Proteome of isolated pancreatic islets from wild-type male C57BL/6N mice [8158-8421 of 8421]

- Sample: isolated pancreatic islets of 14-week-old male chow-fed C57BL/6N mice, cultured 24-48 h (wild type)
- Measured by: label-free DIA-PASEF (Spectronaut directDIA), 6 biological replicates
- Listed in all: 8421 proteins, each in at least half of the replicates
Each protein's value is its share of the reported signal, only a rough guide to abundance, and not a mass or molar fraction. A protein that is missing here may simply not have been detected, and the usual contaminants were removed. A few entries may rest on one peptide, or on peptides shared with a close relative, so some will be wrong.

gene	protein name	abundance (ppm)
Ccnd3	G1/S-specific cyclin-D3	3.1
Mtmr4	Phosphatidylinositol-3,5-bisphosphate 3-phosphatase MTMR4	3.1
Chd9	Chromodomain-helicase-DNA-binding protein 9	3.1
Trim24	Transcription intermediary factor 1-alpha	3.1
Csnk1g2	Casein kinase I isoform gamma-2	3.1
Mbtps2	Membrane-bound transcription factor site-2 protease	3.1
S100b	Protein S100-B	3.1
F2rl1	Proteinase-activated receptor 2	3.1
Srebf1	Sterol regulatory element-binding protein 1	3
Trafd1	TRAF-type zinc finger domain-containing protein 1	3
Ttf1	Transcription termination factor 1	3
Bicral	BRD4-interacting chromatin-remodeling complex-associated protein-like	3
Zmiz2	Zinc finger MIZ domain-containing protein 2	3
Spry2	Protein sprouty homolog 2	3
Nuak1	NUAK family SNF1-like kinase 1	3
Slc10a3	P3 protein	3
Mtus1	Microtubule-associated tumor suppressor 1 homolog	3
Rassf4	Ras association domain-containing protein 4	3
Atg4d	Cysteine protease ATG4D	3
Atp6v1g2	V-type proton ATPase subunit G 2	2.9
Aqp1	Aquaporin-1	2.9
Gna14	Guanine nucleotide-binding protein subunit alpha-14	2.9
Npat	Protein NPAT	2.9
Depdc7	DEP domain-containing protein 7	2.9
Traf5	TNF receptor-associated factor 5	2.9
Talpid3	Protein TALPID3	2.9
Dvl1	Segment polarity protein dishevelled homolog DVL-1	2.9
Thsd4	Thrombospondin type-1 domain-containing protein 4	2.9
Mfsd14b	Hippocampus abundant transcript-like protein 1	2.9
Fbxw5	F-box/WD repeat-containing protein 5	2.9
Dzip3	E3 ubiquitin-protein ligase DZIP3	2.9
Unc93b1	Protein unc-93 homolog B1	2.8
Bcor	BCL-6 corepressor	2.8
Cdh7	Cadherin-7	2.8
Rnf6	E3 ubiquitin-protein ligase RNF6	2.8
Gngt2	Guanine nucleotide-binding protein G(I)/G(S)/G(O) subunit gamma-T2	2.8
Cdhr1	Cadherin-related family member 1	2.8
Rflnb	Refilin-B	2.8
Tmem255a	Transmembrane protein 255A	2.8
Cacng1	Voltage-dependent calcium channel gamma-1 subunit	2.8
Ablim2	Actin-binding LIM protein 2	2.8
Cdan1	Codanin-1	2.8
Ugt1a9	UDP-glucuronosyltransferase 1A9	2.8
Ssh2	Protein phosphatase Slingshot homolog 2	2.8
Tmem164	Transmembrane protein 164	2.8
Gsdma	Gasdermin-A	2.8
Tmem131l	Transmembrane protein 131-like	2.8
Ropn1l	Ropporin-1-like protein	2.7
Pomc	Pro-opiomelanocortin	2.7
Bcdin3d	RNA 5'-monophosphate methyltransferase	2.7
Tm2d1	TM2 domain-containing protein 1	2.7
Zzz3	ZZ-type zinc finger-containing protein 3	2.7
Ss18l1	Calcium-responsive transactivator	2.7
Unc13a	Protein unc-13 homolog A	2.7
Mppe1	Metallophosphoesterase 1	2.7
Zfhx2	Zinc finger homeobox protein 2	2.7
Inf2	Inverted formin-2	2.6
Antxr1	Anthrax toxin receptor 1	2.6
Sec22a	Vesicle-trafficking protein SEC22a	2.6
Zxdc	Zinc finger protein ZXDC	2.6
Clip3	CAP-Gly domain-containing linker protein 3	2.6
Nfe2l1	Endoplasmic reticulum membrane sensor NFE2L1	2.6
Dab2	Disabled homolog 2	2.6
Gem	GTP-binding protein GEM	2.6
Alpk2	Alpha-protein kinase 2	2.6
Rad9a	Cell cycle checkpoint control protein RAD9A	2.6
Tenm4	Teneurin-4	2.6
Atp2a1	Sarcoplasmic/endoplasmic reticulum calcium ATPase 1	2.6
Tlnrd1	Talin rod domain-containing protein 1	2.6
Tspan31	Tetraspanin-31	2.5
Clec7a	C-type lectin domain family 7 member A	2.5
Dmpk	Myotonin-protein kinase	2.5
Itpr2	Inositol 1,4,5-trisphosphate-gated calcium channel ITPR2	2.5
Neurod2	Neurogenic differentiation factor 2	2.5
Tpcn1	Two pore calcium channel protein 1	2.5
Leprot	Leptin receptor gene-related protein	2.5
Ak7	Adenylate kinase 7	2.5
Pola2	DNA polymerase alpha subunit B	2.5
Wnk3	Serine/threonine-protein kinase WNK3	2.5
Tulp4	Tubby-related protein 4	2.5
Abca17	ATP-binding cassette sub-family A member 17	2.5
Apaf1	Apoptotic protease-activating factor 1	2.5
Znf827	Zinc finger protein 827	2.5
Dcdc2	Doublecortin domain-containing protein 2	2.5
Prkn	E3 ubiquitin-protein ligase parkin	2.5
Smc4	Structural maintenance of chromosomes protein 4	2.5
Zrsr2-ps1	U2 small nuclear ribonucleoprotein auxiliary factor 35 kDa subunit-related protein 2-like	2.4
Slc25a38	Mitochondrial glycine transporter	2.4
Ccser2	Serine-rich coiled-coil domain-containing protein 2	2.4
Slc48a1	Heme transporter HRG1	2.4
Fzd7	Frizzled-7	2.4
Nsmce2	E3 SUMO-protein ligase NSE2	2.4
Msr1	Macrophage scavenger receptor types I and II	2.4
Hbp1	HMG box-containing protein 1	2.4
Tshz3	Teashirt homolog 3	2.4
Fam117b	Protein FAM117B	2.3
Rcor2	REST corepressor 2	2.3
Dusp7	Dual specificity protein phosphatase 7	2.3
Rftn1	Raftlin	2.3
Mapkapk3	MAP kinase-activated protein kinase 3	2.3
Apoa4	Apolipoprotein A-IV	2.3
Znf316	Zinc finger protein 316	2.3
Fbxo27	F-box only protein 27	2.3
Katnbl1	KATNB1-like protein 1	2.3
Plxna1	Plexin-A1	2.3
Lrrc49	Leucine-rich repeat-containing protein 49	2.3
Cyria	CYFIP-related Rac1 interactor A	2.3
Eps8l1	Epidermal growth factor receptor kinase substrate 8-like protein 1	2.3
Cerk	Ceramide kinase	2.3
Tcf3	Transcription factor E2-alpha	2.3
Zfhx3	Zinc finger homeobox protein 3	2.2
Fmo2	Dimethylaniline monooxygenase [N-oxide-forming] 2	2.2
Pyhin1	Pyrin and HIN domain-containing protein 1	2.2
Zdhhc3	Palmitoyltransferase ZDHHC3	2.2
Tmem267	Transmembrane protein 267	2.2
Faap20	Fanconi anemia core complex-associated protein 20	2.2
Avil	Advillin	2.2
Tmem42	Transmembrane protein 42	2.2
Gpn2	GPN-loop GTPase 2	2.2
Nhej1	Non-homologous end-joining factor 1	2.2
Npl	N-acetylneuraminate lyase	2.2
Gvin1	Interferon-induced very large GTPase 1	2.1
Obsl1	Obscurin-like protein 1	2.1
His6-FC		2.1
Cacnb1	Voltage-dependent L-type calcium channel subunit beta-1	2.1
Parm1	Prostate androgen-regulated mucin-like protein 1 homolog	2.1
Spata13	Spermatogenesis-associated protein 13	2.1
Rnase1	Ribonuclease pancreatic	2.1
Nod1	Nucleotide-binding oligomerization domain-containing protein 1	2.1
Vegfc	Vascular endothelial growth factor C	2
Egf	Pro-epidermal growth factor	2
Pinx1	PIN2/TERF1-interacting telomerase inhibitor 1	2
Reg2	Lithostathine-2	2
Kiaa0232	Uncharacterized protein KIAA0232	2
L1cam	Neural cell adhesion molecule L1	2
Nsun5	28S rRNA (cytosine-C(5))-methyltransferase	2
Prr15	Proline-rich protein 15	2
Matk	Megakaryocyte-associated tyrosine-protein kinase	2
Sp1	Transcription factor Sp1	2
Nupr1	Nuclear protein 1	1.9
Tmem50a	Transmembrane protein 50A	1.9
Lig4	DNA ligase 4	1.9
Ttll7	Tubulin polyglutamylase TTLL7	1.9
Dlg5	Disks large homolog 5	1.9
Trex1	Three-prime repair exonuclease 1	1.9
Csmd1	CUB and sushi domain-containing protein 1	1.9
St7	Suppressor of tumorigenicity 7 protein	1.9
Arhgef28	Rho guanine nucleotide exchange factor 28	1.9
Dnajb5	DnaJ homolog subfamily B member 5	1.9
Cd40	Tumor necrosis factor receptor superfamily member 5	1.8
Actr3b	Actin-related protein 3B	1.8
Hyal2	Hyaluronidase-2	1.8
Homer3	Homer protein homolog 3	1.8
Cd180	CD180 antigen	1.8
Spag17	Sperm-associated antigen 17	1.8
Tnrc6a	Trinucleotide repeat-containing gene 6A protein	1.8
Gtf2ird1	General transcription factor II-I repeat domain-containing protein 1	1.8
Iqca1	Dynein regulatory complex protein 11	1.8
Met	Hepatocyte growth factor receptor	1.8
Rab11fip3	Rab11 family-interacting protein 3	1.7
Serpina3k	Serine protease inhibitor A3K	1.7
Fam149b1	Primary cilium assembly protein FAM149B1	1.7
Lca5	Lebercilin	1.7
Tmprss2	Transmembrane protease serine 2	1.7
Ssx2ip	Afadin- and alpha-actinin-binding protein	1.7
Iqsec2	IQ motif and SEC7 domain-containing protein 2	1.6
Rell1	RELT-like protein 1	1.6
Cyp4b1	Cytochrome P450 4B1	1.6
Lama1	Laminin subunit alpha-1	1.6
Uhmk1	Serine/threonine-protein kinase Kist	1.6
Frmd4a	FERM domain-containing protein 4A	1.6
Ndst3	Bifunctional heparan sulfate N-deacetylase/N-sulfotransferase 3	1.5
Aen	Apoptosis-enhancing nuclease	1.5
Myo9a	Unconventional myosin-IXa	1.5
Fam135b	Protein FAM135B	1.5
Nol4l	Nucleolar protein 4-like	1.5
Angptl8	Angiopoietin-like protein 8	1.5
Fbxw2	F-box/WD repeat-containing protein 2	1.5
Fam219b	Protein FAM219B	1.5
Pdgfrb	Platelet-derived growth factor receptor beta	1.5
Rchy1	RING finger and CHY zinc finger domain-containing protein 1	1.5
Adgrf5	Adhesion G protein-coupled receptor F5	1.5
Plbd1	Phospholipase B-like 1	1.5
Cep20	Centrosomal protein 20	1.5
Ntm	Neurotrimin	1.4
Hells	Lymphocyte-specific helicase	1.4
Med7	Mediator of RNA polymerase II transcription subunit 7	1.4
Unc13d	Protein unc-13 homolog D	1.4
Tmem39a	Transmembrane protein 39A	1.4
Wdr25	WD repeat-containing protein 25	1.4
Spring1	SREBP regulating gene protein	1.4
Plpp7	Inactive phospholipid phosphatase 7	1.4
Sytl2	Synaptotagmin-like protein 2	1.4
Rpf1	Ribosome production factor 1	1.4
Atp8b2	Phospholipid-transporting ATPase ID	1.4
Tmem130	Transmembrane protein 130	1.3
Tcf4	Transcription factor 4	1.3
Camkk1	Calcium/calmodulin-dependent protein kinase kinase 1	1.3
Inava	Innate immunity activator protein	1.3
Rnf8	E3 ubiquitin-protein ligase RNF8	1.3
L3mbtl3	Lethal(3)malignant brain tumor-like protein 3	1.3
Wrn	Bifunctional 3'-5' exonuclease/ATP-dependent helicase WRN	1.3
Serac1	Protein SERAC1	1.3
Kctd7	BTB/POZ domain-containing protein KCTD7	1.2
Btrc	F-box/WD repeat-containing protein 1A	1.2
Sim2	Single-minded homolog 2	1.2
Col28a1	Collagen alpha-1(XXVIII) chain	1.2
Hddc3	Guanosine-3',5'-bis(diphosphate) 3'-pyrophosphohydrolase MESH1	1.2
Znf728	Zinc finger protein 728	1.2
Msrb3	Methionine-R-sulfoxide reductase B3, mitochondrial	1.2
Oxtr	Oxytocin receptor	1.2
Cbx6	Chromobox protein homolog 6	1.1
Stk17b	Serine/threonine-protein kinase 17B	1.1
Dtx4	E3 ubiquitin-protein ligase DTX4	1.1
Fnip2	Folliculin-interacting protein 2	1.1
Adcy5	Adenylate cyclase type 5	1.1
Adgrv1	Adhesion G-protein coupled receptor V1	1.1
Ube2e2	Ubiquitin-conjugating enzyme E2 E2	1.1
Chd1	Chromodomain-helicase-DNA-binding protein 1	1
Bfsp2	Phakinin	1
Fes	Tyrosine-protein kinase Fes/Fps	1
Rab39a	Ras-related protein Rab-39A	0.98
Mettl24	Probable methyltransferase-like protein 24	0.98
Arnt2	Aryl hydrocarbon receptor nuclear translocator 2	0.94
Fbn2	Fibrillin-2	0.92
Ust	Uronyl 2-sulfotransferase	0.89
Bpifb4	BPI fold-containing family B member 4	0.88
Adcy3	Adenylate cyclase type 3	0.86
Gast	Gastrin	0.82
Gja1	Gap junction alpha-1 protein	0.81
Ift70b	Intraflagellar transport protein 70B	0.79
Fras1	Extracellular matrix organizing protein FRAS1	0.79
Eif3j2	Eukaryotic translation initiation factor 3 subunit J-B	0.79
Mllt10	Protein AF-10	0.77
Zeb2	Zinc finger E-box-binding homeobox 2	0.75
Zcchc18	Zinc finger CCHC domain-containing protein 18	0.75
Rasef	Ras and EF-hand domain-containing protein homolog	0.73
Ryr3	Ryanodine receptor 3	0.72
Slc36a1	Proton-coupled amino acid transporter 1	0.71
Tmem145	Transmembrane protein 145	0.71
Pcnx4	Pecanex-like protein 4	0.7
Ttc32	Tetratricopeptide repeat protein 32	0.69
Lrrc75a	Leucine-rich repeat-containing protein 75A	0.68
Styk1	Tyrosine-protein kinase STYK1	0.66
Cntnap5c	Contactin-associated protein like 5-3	0.64
Eps8l3	Epidermal growth factor receptor kinase substrate 8-like protein 3	0.59
Armcx6	Protein ARMCX6	0.56
Alms1	Centrosome-associated protein ALMS1	0.51
Atp6v1e2	V-type proton ATPase subunit E 2	0.46
Bcl7a	B-cell CLL/lymphoma 7 protein family member A	0.45
Tceal8	Transcription elongation factor A protein-like 8	0.45
Mybpc3	Myosin-binding protein C, cardiac-type	0.42
Tmem47	Transmembrane protein 47	0.41
Higd2a	HIG1 domain family member 2A	0.41
Matn1	Matrilin-1	0.4
Stk33	Serine/threonine-protein kinase 33	0.33
Acvr1c	Activin receptor type-1C	0.32
Akr1c21	Aldo-keto reductase family 1 member C21	0.28
Pear1	Platelet endothelial aggregation receptor 1	0.27
Kcnu1	Potassium channel subfamily U member 1	0.26
Fchsd2	F-BAR and double SH3 domains protein 2	0.25
Epha8	Ephrin type-A receptor 8	0.18
Myh6	Myosin-6	0.12
Arrb1	Beta-arrestin-1	0.11